Title: SM 39:0;O3

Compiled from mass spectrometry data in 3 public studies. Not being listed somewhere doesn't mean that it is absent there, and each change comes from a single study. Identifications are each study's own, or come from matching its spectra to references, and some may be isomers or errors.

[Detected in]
• whole body (Haemonchus contortus) [1 study]
• white adipose tissue (Mus musculus) [1 study]
• blood plasma (Rattus norvegicus) [1 study]